# itih2 (Inter-alpha-trypsin inhibitor heavy chain 2) in Danio rerio

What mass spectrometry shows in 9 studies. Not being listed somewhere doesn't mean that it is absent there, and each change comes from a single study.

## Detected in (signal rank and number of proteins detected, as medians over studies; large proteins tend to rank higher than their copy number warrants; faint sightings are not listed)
• atrium  rank 700 of 5300 (1 study)
• larval trunk  rank 890 of 5700 (1 study)
• heart atrium  rank 490 of 830 (1 study)
• ventricle  rank 1200 of 5000 (1 study)
• sperm  rank 1600 of 4700 (1 study)
• eye  rank 1300 of 2700 (1 study)
• embryo  rank 1000 of 1500 (1 study)
• liver  rank 2600 of 5200 (1 study)

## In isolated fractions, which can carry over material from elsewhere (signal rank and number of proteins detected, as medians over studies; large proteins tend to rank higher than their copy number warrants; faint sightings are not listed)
• heart ventricle, decellularized extracellular matrix  rank 59 of 360 (1 study)
• heart ventricle, half-decellularized extracellular matrix  rank 70 of 370 (1 study)

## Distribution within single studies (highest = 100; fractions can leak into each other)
• fractions of heart ventricle: decellularized extracellular matrix 100, half-decellularized extracellular matrix 46

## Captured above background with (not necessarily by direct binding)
• fully decellularized vs native whole ventricles — ventricles of adult zebrafish hearts — quantified only in fully decellularized (n=3)
• half-decellularized vs native whole ventricles — ventricles of adult zebrafish hearts — quantified only in half decellularized (n=3)
• AHA-labeled (4 mM, 48 h) vs unlabeled control — BONCAT (DBCO-agarose click) pull-downs from whole zebrafish larvae — 4.9× (n=3)